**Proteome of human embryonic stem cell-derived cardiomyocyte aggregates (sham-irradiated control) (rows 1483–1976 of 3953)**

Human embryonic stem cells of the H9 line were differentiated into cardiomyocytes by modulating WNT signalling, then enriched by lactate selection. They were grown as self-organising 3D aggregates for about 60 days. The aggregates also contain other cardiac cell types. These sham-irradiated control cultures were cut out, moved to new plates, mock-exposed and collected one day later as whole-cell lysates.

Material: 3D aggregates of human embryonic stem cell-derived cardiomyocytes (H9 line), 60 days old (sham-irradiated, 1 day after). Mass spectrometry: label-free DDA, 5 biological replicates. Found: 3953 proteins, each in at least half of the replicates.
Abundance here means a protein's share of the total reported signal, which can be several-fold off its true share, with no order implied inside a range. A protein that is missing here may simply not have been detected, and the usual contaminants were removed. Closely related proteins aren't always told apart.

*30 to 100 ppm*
  ABHD14B (Putative protein-lysine deacylase ABHD14B)
  ABI1 (Abl interactor 1)
  ACAA1 (3-ketoacyl-CoA thiolase, peroxisomal)
  ACAD8 (Isobutyryl-CoA dehydrogenase, mitochondrial)
  ACADS (Short-chain specific acyl-CoA dehydrogenase, mitochondrial)
  ACADSB (Short/branched chain specific acyl-CoA dehydrogenase, mitochondrial)
  ACIN1 (Apoptotic chromatin condensation inducer in the nucleus)
  ACSL4 (Long-chain-fatty-acid--CoA ligase 4)
  ACSS2 (Acetyl-coenzyme A synthetase, cytoplasmic)
  ACTR10 (Actin-related protein 10)
  ADAR (Double-stranded RNA-specific adenosine deaminase)
  ADD2 (Beta-adducin)
  ADSS2 (Adenylosuccinate synthetase isozyme 2)
  AFDN (Afadin)
  AGPS (Alkyldihydroxyacetonephosphate synthase, peroxisomal)
  AHCYL1 (S-adenosylhomocysteine hydrolase-like protein 1)
  AHNAK2 (Protein AHNAK2)
  AIP (AH receptor-interacting protein)
  ALG2 (Alpha-1,3/1,6-mannosyltransferase ALG2)
  ALG6 (Dolichyl pyrophosphate Man9GlcNAc2 alpha-1,3-glucosyltransferase)
  AMPD2 (AMP deaminase 2)
  AMT (Aminomethyltransferase, mitochondrial)
  ANKFY1 (Rabankyrin-5)
  ANXA4 (Annexin A4)
  AP1M1 (AP-1 complex subunit mu-1)
  AP3B1 (AP-3 complex subunit beta-1)
  AP3D1 (AP-3 complex subunit delta-1)
  AP3M1 (AP-3 complex subunit mu-1)
  APOO (MICOS complex subunit MIC26)
  APOOL (MICOS complex subunit MIC27)
  APP (Amyloid-beta precursor protein)
  APPL1 (DCC-interacting protein 13-alpha)
  ARIH1 (E3 ubiquitin-protein ligase ARIH1)
  ARPC3 (Actin-related protein 2/3 complex subunit 3)
  ARSB (Arylsulfatase B)
  ASNS (Asparagine synthetase [glutamine-hydrolyzing])
  ATP1B3 (Sodium/potassium-transporting ATPase subunit beta-3)
  ATP5F1D (ATP synthase F(1) complex subunit delta, mitochondrial)
  ATP5F1EP2 (ATP synthase subunit epsilon-like protein, mitochondrial)
  ATP5MK (ATP synthase F(0) complex subunit k, mitochondrial)
  ATXN2L (Ataxin-2-like protein)
  BAG3 (BAG family molecular chaperone regulator 3)
  BAG6 (Large proline-rich protein BAG6)
  BAX (Apoptosis regulator BAX)
  BCAT1 (Branched-chain-amino-acid aminotransferase, cytosolic)
  BCKDHA (2-oxoisovalerate dehydrogenase subunit alpha, mitochondrial)
  BCKDHB (2-oxoisovalerate dehydrogenase subunit beta, mitochondrial)
  BCL2L13 (Bcl-2-like protein 13)
  BGN (Biglycan)
  CAB39 (Calcium-binding protein 39)
  CALB2 (Calretinin)
  CAMK2B (Calcium/calmodulin-dependent protein kinase type II subunit beta)
  CASP3 (Caspase-3)
  CAST (Calpastatin)
  CBS (Cystathionine beta-synthase-like protein)
  CBX5 (Chromobox protein homolog 5)
  CCAR1 (Cell division cycle and apoptosis regulator protein 1)
  CCDC141 (Coiled-coil domain-containing protein 141)
  CCT6B (T-complex protein 1 subunit zeta-2)
  CD99 (CD99 antigen)
  CDC5L (Cell division cycle 5-like protein)
  CDK5RAP3 (CDK5 regulatory subunit-associated protein 3)
  CDK6 (Cyclin-dependent kinase 6)
  CELF1 (CUGBP Elav-like family member 1)
  CELF2 (CUGBP Elav-like family member 2)
  CERT1 (Ceramide transfer protein)
  CFAP20 (Cilia- and flagella-associated protein 20)
  CHMP4A (Charged multivesicular body protein 4a)
  CLINT1 (Clathrin interactor 1)
  CLUH (Clustered mitochondria protein homolog)
  CMBL (Carboxymethylenebutenolidase homolog)
  CMTR1 (Cap-specific mRNA (nucleoside-2'-O-)-methyltransferase 1)
  CNOT1 (CCR4-NOT transcription complex subunit 1)
  CNPY3 (Protein canopy homolog 3)
  COASY (Bifunctional coenzyme A synthase)
  COL15A1 (Collagen alpha-1(XV) chain)
  COL2A1 (Collagen alpha-1(II) chain)
  COL5A1 (Collagen alpha-1(V) chain)
  COLEC12 (Collectin-12)
  COPZ1 (Coatomer subunit zeta-1)
  COX5A (Cytochrome c oxidase subunit 5A, mitochondrial)
  COX5B (Cytochrome c oxidase subunit 5B, mitochondrial)
  COX7A2 (Cytochrome c oxidase subunit 7A2, mitochondrial)
  CPOX (Oxygen-dependent coproporphyrinogen-III oxidase, mitochondrial)
  CPSF7 (Cleavage and polyadenylation specificity factor subunit 7)
  CRK (Adapter molecule crk)
  CRKL (Crk-like protein)
  CRTAP (Cartilage-associated protein)
  CSK (Tyrosine-protein kinase CSK)
  CSNK2B (Casein kinase II subunit beta)
  CSPG4 (Chondroitin sulfate proteoglycan 4)
  CSTF1 (Cleavage stimulation factor subunit 1)
  CTNNA2 (Catenin alpha-2)
  CUL1 (Cullin-1)
  CUL4A (Cullin-4A)
  CUL4B (Cullin-4B)
  DAZAP1 (DAZ-associated protein 1)
  DBNL (Drebrin-like protein)
  DBT (Lipoamide acyltransferase component of branched-chain alpha-keto acid dehydrogenase complex, mitochondrial)
  DCPS (m7GpppX diphosphatase)
  DCTN3 (Dynactin subunit 3)
  DCTN4 (Dynactin subunit 4)
  DDAH1 (N(G),N(G)-dimethylarginine dimethylaminohydrolase 1)
  DHCR7 (7-dehydrocholesterol reductase)
  DHX30 (ATP-dependent RNA helicase DHX30)
  DIAPH1 (Protein diaphanous homolog 1)
  DKC1 (H/ACA ribonucleoprotein complex subunit DKC1)
  DNAJB1 (DnaJ homolog subfamily B member 1)
  DNAJB11 (DnaJ homolog subfamily B member 11)
  DNAJC13 (DnaJ homolog subfamily C member 13)
  DNPH1 (5-hydroxymethyl-dUMP N-hydrolase)
  DOCK7 (Dedicator of cytokinesis protein 7)
  DPP7 (Dipeptidyl peptidase 2)
  DPYD (Dihydropyrimidine dehydrogenase [NADP(+)])
  DRG1 (Developmentally-regulated GTP-binding protein 1)
  DTYMK (Thymidylate kinase)
  DUSP3 (Dual specificity protein phosphatase 3)
  DYNLL2 (Dynein light chain 2, cytoplasmic)
  EDIL3 (EGF-like repeat and discoidin I-like domain-containing protein 3)
  EEF1E1 (Eukaryotic translation elongation factor 1 epsilon-1)
  EEFSEC (Selenocysteine-specific elongation factor)
  EFEMP1 (EGF-containing fibulin-like extracellular matrix protein 1)
  EFEMP2 (EGF-containing fibulin-like extracellular matrix protein 2)
  EFNB1 (Ephrin-B1)
  EHD3 (EH domain-containing protein 3)
  EIF1AX (Eukaryotic translation initiation factor 1A, X-chromosomal)
  EIF2AK2 (Interferon-induced, double-stranded RNA-activated protein kinase)
  EIF4B (Eukaryotic translation initiation factor 4B)
  EIF6 (Eukaryotic translation initiation factor 6)
  ELOC (Elongin-C)
  EMC1 (ER membrane protein complex subunit 1)
  EML1 (Echinoderm microtubule-associated protein-like 1)
  EPPK1 (Epiplakin)
  ERLIN2 (Erlin-2)
  ERMP1 (Endoplasmic reticulum metallopeptidase 1)
  ESYT1 (Extended synaptotagmin-1)
  EXOC4 (Exocyst complex component 4)
  EXOC5 (Exocyst complex component 5)
  EXOC7 (Exocyst complex component 7)
  EXOC8 (Exocyst complex component 8)
  FAF2 (FAS-associated factor 2)
  FAH (Fumarylacetoacetase)
  FAHD1 (Oxaloacetate tautomerase FAHD1, mitochondrial)
  FAM114A1 (Protein NOXP20)
  FAM120A (Constitutive coactivator of PPAR-gamma-like protein 1)
  FAM98A (Protein FAM98A)
  FARP1 (FERM, ARHGEF and pleckstrin domain-containing protein 1)
  FBLN2 (Fibulin-2)
  FEN1 (Flap endonuclease 1)
  FILIP1 (Filamin-A-interacting protein 1)
  FKBP2 (Peptidyl-prolyl cis-trans isomerase FKBP2)
  FKBP7 (Peptidyl-prolyl cis-trans isomerase FKBP7)
  FLII (Protein flightless-1 homolog)
  FLOT2 (Flotillin-2)
  FNDC1 (Fibronectin type III domain-containing protein 1)
  FNTA (Protein farnesyltransferase/geranylgeranyltransferase type-1 subunit alpha)
  FSTL1 (Follistatin-related protein 1)
  FTO (Alpha-ketoglutarate-dependent dioxygenase FTO)
  FUBP3 (Far upstream element-binding protein 3)
  FXR2 (RNA-binding protein FXR2)
  GAA (Lysosomal alpha-glucosidase)
  GALM (Galactose mutarotase)
  GAPVD1 (GTPase-activating protein and VPS9 domain-containing protein 1)
  GFAP (Glial fibrillary acidic protein)
  GFM1 (Elongation factor G, mitochondrial)
  GFUS (GDP-L-fucose synthase)
  GGCT (Gamma-glutamylcyclotransferase)
  GIT1 (ARF GTPase-activating protein GIT1)
  GLS (Glutaminase kidney isoform, mitochondrial)
  GMDS (GDP-mannose 4,6 dehydratase)
  GMFB (Glia maturation factor beta)
  GMPPB (Mannose-1-phosphate guanylyltransferase catalytic subunit beta)
  GNAI3 (Guanine nucleotide-binding protein G(i) subunit alpha-3)
  GNAO1 (Guanine nucleotide-binding protein G(o) subunit alpha)
  GNAQ (Guanine nucleotide-binding protein G(q) subunit alpha)
  GNG5 (Guanine nucleotide-binding protein G(I)/G(S)/G(O) subunit gamma-5)
  GNL1 (Guanine nucleotide-binding protein-like 1)
  GNPDA2 (Glucosamine-6-phosphate deaminase 2)
  GORASP2 (Golgi reassembly-stacking protein 2)
  GPAA1 (GPI-anchor transamidase component GPAA1)
  GPC1 (Glypican-1)
  GPX1 (Glutathione peroxidase 1)
  GRB2 (Growth factor receptor-bound protein 2)
  GSDME (Gasdermin-E)
  GSTT1 (Glutathione S-transferase theta-1)
  H2AC21 (Histone H2A type 2-B)
  HAGH (Hydroxyacylglutathione hydrolase, mitochondrial)
  HDAC2 (Histone deacetylase 2)
  HDGFL3 (Hepatoma-derived growth factor-related protein 3)
  HK2 (Hexokinase-2)
  HLA-A (HLA class I histocompatibility antigen, A alpha chain)
  HMGA1 (High mobility group protein HMG-I/HMG-Y)
  HMGCS1 (Hydroxymethylglutaryl-CoA synthase, cytoplasmic)
  HMGN1 (Non-histone chromosomal protein HMG-14)
  HMOX2 (Heme oxygenase 2)
  HNRNPLL (Heterogeneous nuclear ribonucleoprotein L-like)
  HPCAL1 (Hippocalcin-like protein 1)
  HS2ST1 (Heparan sulfate 2-O-sulfotransferase 1)
  HSPB6 (Heat shock protein beta-6)
  HSPBP1 (Hsp70-binding protein 1)
  ICAM1 (Intercellular adhesion molecule 1)
  IDE (Insulin-degrading enzyme)
  INA (Alpha-internexin)
  INF2 (Inverted formin-2)
  INPPL1 (Phosphatidylinositol 3,4,5-trisphosphate 5-phosphatase 2)
  ISLR (Immunoglobulin superfamily containing leucine-rich repeat protein)
  ITGA3 (Integrin alpha-3)
  ITGA7 (Integrin alpha-7)
  KDM1A (Lysine-specific histone demethylase 1A)
  KDSR (3-ketodihydrosphingosine reductase)
  KIAA1217 (Sickle tail protein homolog)
  KRT7 (Keratin, type II cytoskeletal 7)
  KYAT3 (Kynurenine--oxoglutarate transaminase 3)
  LAMA4 (Laminin subunit alpha-4)
  LARP7 (La-related protein 7)
  LBR (Delta(14)-sterol reductase LBR)
  LGALS3 (Galectin-3)
  LIG3 (DNA ligase 3)
  LMAN2L (VIP36-like protein)
  LMO7 (LIM domain only protein 7)
  LNPEP (Leucyl-cystinyl aminopeptidase)
  LRPAP1 (Alpha-2-macroglobulin receptor-associated protein)
  LRRC17 (Leucine-rich repeat-containing protein 17)
  LRRC57 (Leucine-rich repeat-containing protein 57)
  LSM2 (U6 snRNA-associated Sm-like protein LSm2)
  LSM4 (U6 snRNA-associated Sm-like protein LSm4)
  LTBP4 (Latent-transforming growth factor beta-binding protein 4)
  LUC7L3 (Luc7-like protein 3)
  LXN (Latexin)
  LYPLAL1 (Lysophospholipase-like protein 1)
  M6PR (Cation-dependent mannose-6-phosphate receptor)
  MACROH2A2 (Core histone macro-H2A.2)
  MANF (Mesencephalic astrocyte-derived neurotrophic factor)
  MAOB (Amine oxidase [flavin-containing] B)
  MAP2K1 (Dual specificity mitogen-activated protein kinase kinase 1)
  MAP2K2 (Dual specificity mitogen-activated protein kinase kinase 2)
  MAP3K20 (Mitogen-activated protein kinase kinase kinase 20)
  MAVS (Mitochondrial antiviral-signaling protein)
  MCM5 (DNA replication licensing factor MCM5)
  MCU (Calcium uniporter protein, mitochondrial)
  MDK (Midkine)
  MEST (Mesoderm-specific transcript homolog protein)
  METAP2 (Methionine aminopeptidase 2)
  MFN2 (Mitofusin-2)
  MICOS10 (MICOS complex subunit MIC10)
  MICOS13 (MICOS complex subunit MIC13)
  MMS19 (MMS19 nucleotide excision repair protein homolog)
  MMUT (Methylmalonyl-CoA mutase, mitochondrial)
  MOB1A (MOB kinase activator 1A)
  MOV10 (Helicase MOV-10)
  MPC2 (Mitochondrial pyruvate carrier 2)
  MRE11 (Double-strand break repair protein MRE11)
  MRI1 (Methylthioribose-1-phosphate isomerase)
  MRPS7 (Small ribosomal subunit protein uS7m)
  MT-ATP6 (ATP synthase F(0) complex subunit a)
  MT-ND5 (NADH-ubiquinone oxidoreductase chain 5)
  MTARC2 (Mitochondrial amidoxime reducing component 2)
  MTHFD1L (Monofunctional C1-tetrahydrofolate synthase, mitochondrial)
  MTHFR (Methylenetetrahydrofolate reductase (NADPH))
  MTREX (Exosome RNA helicase MTR4)
  MYBBP1A (Myb-binding protein 1A)
  MYEF2 (Myelin expression factor 2)
  MYG1 (MYG1 exonuclease)
  MYH14 (Myosin-14)
  MYH3 (Myosin-3)
  MYLK3 (Myosin light chain kinase 3)
  MYO18B (Unconventional myosin-XVIIIb)
  MYO1E (Unconventional myosin-Ie)
  NAGA (Alpha-N-acetylgalactosaminidase)
  NCBP1 (Nuclear cap-binding protein subunit 1)
  NCLN (BOS complex subunit NCLN)
  NDRG1 (Protein NDRG1)
  NDUFA6 (NADH dehydrogenase [ubiquinone] 1 alpha subcomplex subunit 6)
  NDUFB10 (NADH dehydrogenase [ubiquinone] 1 beta subcomplex subunit 10)
  NDUFB4 (NADH dehydrogenase [ubiquinone] 1 beta subcomplex subunit 4)
  NDUFB5 (NADH dehydrogenase [ubiquinone] 1 beta subcomplex subunit 5, mitochondrial)
  NDUFB8 (NADH dehydrogenase [ubiquinone] 1 beta subcomplex subunit 8, mitochondrial)
  NDUFB9 (NADH dehydrogenase [ubiquinone] 1 beta subcomplex subunit 9)
  NDUFS4 (NADH dehydrogenase [ubiquinone] iron-sulfur protein 4, mitochondrial)
  NDUFS5 (NADH dehydrogenase [ubiquinone] iron-sulfur protein 5)
  NDUFS7 (NADH dehydrogenase [ubiquinone] iron-sulfur protein 7, mitochondrial)
  NDUFS8 (NADH dehydrogenase [ubiquinone] iron-sulfur protein 8, mitochondrial)
  NDUFV2 (NADH dehydrogenase [ubiquinone] flavoprotein 2, mitochondrial)
  NECTIN2 (Nectin-2)
  NEDD8 (Ubiquitin-like protein NEDD8)
  NEK7 (Serine/threonine-protein kinase Nek7)
  NMT1 (Glycylpeptide N-tetradecanoyltransferase 1)
  NNMT (Nicotinamide N-methyltransferase)
  NPC2 (NPC intracellular cholesterol transporter 2)
  NPEPL1 (Probable aminopeptidase NPEPL1)
  NPPA (Natriuretic peptides A)
  NSDHL (Sterol-4-alpha-carboxylate 3-dehydrogenase, decarboxylating)
  NTPCR (Cancer-related nucleoside-triphosphatase)
  NUBP2 (Cytosolic Fe-S cluster assembly factor NUBP2)
  NUDCD1 (NudC domain-containing protein 1)
  NUDT2 (Bis(5'-nucleosyl)-tetraphosphatase [asymmetrical])
  NUDT3 (Diphosphoinositol polyphosphate phosphohydrolase 1)
  NUDT4 (Diphosphoinositol polyphosphate phosphohydrolase 2)
  NUP153 (Nuclear pore complex protein Nup153)
  NUP155 (Nuclear pore complex protein Nup155)
  NUP214 (Nuclear pore complex protein Nup214)
  NXN (Nucleoredoxin)
  OGN (Mimecan)
  OSBP (Oxysterol-binding protein 1)
  PACS1 (Phosphofurin acidic cluster sorting protein 1)
  PAIP1 (Polyadenylate-binding protein-interacting protein 1)
  PAPSS2 (Bifunctional 3'-phosphoadenosine 5'-phosphosulfate synthase 2)
  PDCD10 (Programmed cell death protein 10)
  PDCD5 (Programmed cell death protein 5)
  PDCD6 (Programmed cell death protein 6)
  PDGFRB (Platelet-derived growth factor receptor beta)
  PDLIM4 (PDZ and LIM domain protein 4)
  PFDN4 (Prefoldin subunit 4)
  PGAM5 (Serine/threonine-protein phosphatase PGAM5, mitochondrial)
  PGM2L1 (Glucose 1,6-bisphosphate synthase)
  PGP (Glycerol-3-phosphate phosphatase)
  PICALM (Phosphatidylinositol-binding clathrin assembly protein)
  PITHD1 (PITH domain-containing protein 1)
  PITPNA (Phosphatidylinositol transfer protein alpha isoform)
  PLBD1 (Phospholipase B-like 1)
  PLEKHA7 (Pleckstrin homology domain-containing family A member 7)
  PLPP3 (Phospholipid phosphatase 3)
  PMPCA (Mitochondrial-processing peptidase subunit alpha)
  PMPCB (Mitochondrial-processing peptidase subunit beta)
  PNN (Pinin)
  POFUT1 (GDP-fucose protein O-fucosyltransferase 1)
  POGLUT3 (Protein O-glucosyltransferase 3)
  POLR2B (DNA-directed RNA polymerase II subunit RPB2)
  PON2 (Serum paraoxonase/arylesterase 2)
  POPDC2 (Popeye domain-containing protein 2)
  POR (NADPH--cytochrome P450 reductase)
  PPCS (Phosphopantothenate--cysteine ligase)
  PPIL1 (Peptidyl-prolyl cis-trans isomerase-like 1)
  PPM1A (Protein phosphatase 1A)
  PPM1B (Protein phosphatase 1B)
  PPME1 (Protein phosphatase methylesterase 1)
  PPP1R9B (Neurabin-2)
  PPP2R5A (Serine/threonine-protein phosphatase 2A 56 kDa regulatory subunit alpha isoform)
  PPP6C (Serine/threonine-protein phosphatase 6 catalytic subunit)
  PPT1 (Palmitoyl-protein thioesterase 1)
  PRAF2 (PRA1 family protein 2)
  PREPL (Prolyl endopeptidase-like)
  PRKAG1 (5'-AMP-activated protein kinase subunit gamma-1)
  PRKAG2 (5'-AMP-activated protein kinase subunit gamma-2)
  PRKAR2B (cAMP-dependent protein kinase type II-beta regulatory subunit)
  PRPF31 (U4/U6 small nuclear ribonucleoprotein Prp31)
  PRPF6 (Pre-mRNA-processing factor 6)
  PRRC2C (Protein PRRC2C)
  PRUNE1 (Exopolyphosphatase PRUNE1)
  PSMB6 (Proteasome subunit beta type-6)
  PSME3 (Proteasome activator complex subunit 3)
  PTCD3 (Small ribosomal subunit protein mS39)
  PURA (Transcriptional activator protein Pur-alpha)
  PYCR1 (Pyrroline-5-carboxylate reductase 1, mitochondrial)
  QKI (KH domain-containing RNA-binding protein QKI)
  RAB3GAP1 (Rab3 GTPase-activating protein catalytic subunit)
  RAB5A (Ras-related protein Rab-5A)
  RAB6A (Ras-related protein Rab-6A)
  RAB9B (Ras-related protein Rab-9B)
  RABGAP1 (Rab GTPase-activating protein 1)
  RABGAP1L (Rab GTPase-activating protein 1-like)
  RAD23A (UV excision repair protein RAD23 homolog A)
  RAD23B (UV excision repair protein RAD23 homolog B)
  RALY (RNA-binding protein Raly)
  RANBP2 (E3 SUMO-protein ligase RanBP2)
  RANBP3 (Ran-binding protein 3)
  RAP1A (Ras-related protein Rap-1A)
  RBMX (RNA-binding motif protein, X chromosome)
  RCC1 (Regulator of chromosome condensation)
  RCSD1 (CapZ-interacting protein)
  RDH10 (Retinol dehydrogenase 10)
  RDH14 (Retinol dehydrogenase 14)
  RELA (Transcription factor p65)
  RHOT1 (Mitochondrial Rho GTPase 1)
  RIC8A (Chaperone Ric-8A)
  RIMOC1 (RAB7A-interacting MON1-CCZ1 complex subunit 1)
  RMDN1 (Regulator of microtubule dynamics protein 1)
  RNMT (mRNA cap guanine-N(7) methyltransferase)
  RNPS1 (RNA-binding protein with serine-rich domain 1)
  RPA2 (Replication protein A 32 kDa subunit)
  RPRD1B (Regulation of nuclear pre-mRNA domain-containing protein 1B)
  RPS6KA3 (Ribosomal protein S6 kinase alpha-3)
  RRAS (Ras-related protein R-Ras)
  RRM1 (Ribonucleoside-diphosphate reductase large subunit)
  RSL1D1 (Ribosomal L1 domain-containing protein 1)
  RTCA (RNA 3'-terminal phosphate cyclase)
  S100A16 (Protein S100-A16)
  SAFB2 (Scaffold attachment factor B2)
  SAMHD1 (Deoxynucleoside triphosphate triphosphohydrolase SAMHD1)
  SART1 (U4/U6.U5 tri-snRNP-associated protein 1)
  SART3 (Spliceosome associated factor 3, U4/U6 recycling protein)
  SBDS (Ribosome maturation protein SBDS)
  SCAMP1 (Secretory carrier-associated membrane protein 1)
  SCO1 (Protein SCO1 homolog, mitochondrial)
  SCP2 (Sterol carrier protein 2)
  SCRN2 (Secernin-2)
  SCYL1 (N-terminal kinase-like protein)
  SCYL2 (SCY1-like protein 2)
  SDCBP (Syntenin-1)
  SDHC (Succinate dehydrogenase cytochrome b560 subunit, mitochondrial)
  SEC24D (Protein transport protein Sec24D)
  SEC61A1 (Protein transport protein Sec61 subunit alpha isoform 1)
  SEC61B (Protein transport protein Sec61 subunit beta)
  SEC63 (Translocation protein SEC63 homolog)
  SEPHS1 (Selenide, water dikinase 1)
  SERPINE2 (Glia-derived nexin)
  SH3BGR (SH3 domain-binding glutamic acid-rich protein)
  SH3GL1 (Endophilin-A2)
  SIN3A (Paired amphipathic helix protein Sin3a)
  SKIC2 (Superkiller complex protein 2)
  SKIC8 (Superkiller complex protein 8)
  SLC16A2 (Monocarboxylate transporter 8)
  SLC16A3 (Monocarboxylate transporter 4)
  SLC1A4 (Neutral amino acid transporter A)
  SLC2A3 (Solute carrier family 2, facilitated glucose transporter member 3)
  SLC44A2 (Choline transporter-like protein 2)
  SLIT2 (Slit homolog 2 protein)
  SMU1 (WD40 repeat-containing protein SMU1)
  SNRNP40 (U5 small nuclear ribonucleoprotein 40 kDa protein)
  SNRPA1 (U2 small nuclear ribonucleoprotein A')
  SNX3 (Sorting nexin-3)
  SNX9 (Sorting nexin-9)
  SPAG7 (Sperm-associated antigen 7)
  SPAG9 (C-Jun-amino-terminal kinase-interacting protein 4)
  SRI (Sorcin)
  SRM (Spermidine synthase)
  SRP9 (Signal recognition particle 9 kDa protein)
  SRPRA (Signal recognition particle receptor subunit alpha)
  SRPRB (Signal recognition particle receptor subunit beta)
  SRRM2 (Serine/arginine repetitive matrix protein 2)
  STAU1 (Double-stranded RNA-binding protein Staufen homolog 1)
  STK26 (Serine/threonine-protein kinase 26)
  STRN (Striatin)
  STT3B (Dolichyl-diphosphooligosaccharide--protein glycosyltransferase subunit STT3B)
  SUGP2 (SURP and G-patch domain-containing protein 2)
  SULT1A1 (Sulfotransferase 1A1)
  SYNJ2BP (Synaptojanin-2-binding protein)
  SYPL1 (Synaptophysin-like protein 1)
  TARS2 (Threonine--tRNA ligase, mitochondrial)
  TBC1D13 (TBC1 domain family member 13)
  TBC1D24 (TBC1 domain family member 24)
  TBCE (Tubulin-specific chaperone E)
  TBK1 (Serine/threonine-protein kinase TBK1)
  TCEAL4 (Transcription elongation factor A protein-like 4)
  TCOF1 (Treacle protein)
  THOP1 (Thimet oligopeptidase)
  TKFC (Triokinase/FMN cyclase)
  TM9SF2 (Transmembrane 9 superfamily member 2)
  TMEM245 (Transmembrane protein 245)
  TMTC3 (Protein O-mannosyl-transferase TMTC3)
  TNFAIP8 (Tumor necrosis factor alpha-induced protein 8)
  TNPO2 (Transportin-2)
  TOMM22 (Mitochondrial import receptor subunit TOM22 homolog)
  TOR1AIP1 (Torsin-1A-interacting protein 1)
  TPD52 (Tumor protein D52)
  TPM2 (Tropomyosin beta chain)
  TPM3 (Tropomyosin alpha-3 chain)
  TRAPPC12 (Trafficking protein particle complex subunit 12)
  TRIM33 (E3 ubiquitin-protein ligase TRIM33)
  TRIM55 (Tripartite motif-containing protein 55)
  TRMT10C (tRNA methyltransferase 10 homolog C)
  TSR1 (Pre-rRNA-processing protein TSR1 homolog)
  TUBA1C (Tubulin alpha-1C chain)
  TUBB3 (Tubulin beta-3 chain)
  TUBG1 (Tubulin gamma-1 chain)
  TWF1 (Twinfilin-1)
  TWF2 (Twinfilin-2)
  U2AF1 (Splicing factor U2AF 35 kDa subunit)
  UBA5 (Ubiquitin-like modifier-activating enzyme 5)
  UBAP2L (Ubiquitin-associated protein 2-like)
  UBE2K (Ubiquitin-conjugating enzyme E2 K)
  UBE2L3 (Ubiquitin-conjugating enzyme E2 L3)
  UBE2O ((E3-independent) E2 ubiquitin-conjugating enzyme)
  UBE2V1 (Ubiquitin-conjugating enzyme E2 variant 1)
  UBE2Z (Ubiquitin-conjugating enzyme E2 Z)
  UBE3A (Ubiquitin-protein ligase E3A)
  UBLCP1 (Ubiquitin-like domain-containing CTD phosphatase 1)
  UBTF (Nucleolar transcription factor 1)
  UBXN6 (UBX domain-containing protein 6)
  UCHL3 (Ubiquitin carboxyl-terminal hydrolase isozyme L3)
  UCHL5 (Ubiquitin carboxyl-terminal hydrolase isozyme L5)
  UNC45A (Protein unc-45 homolog A)
  UQCR10 (Cytochrome b-c1 complex subunit 9)
  USP11 (Ubiquitin carboxyl-terminal hydrolase 11)
  VAT1L (Synaptic vesicle membrane protein VAT-1 homolog-like)
  VPS35L (VPS35 endosomal protein-sorting factor-like)
  VPS36 (Vacuolar protein-sorting-associated protein 36)
  VPS45 (Vacuolar protein sorting-associated protein 45)
  WASF2 (Actin-binding protein WASF2)
  WDR18 (WD repeat-containing protein 18)
  WDR44 (WD repeat-containing protein 44)
  XPOT (Exportin-T)
  ZNF512 (Zinc finger protein 512)
  ZYX (Zyxin)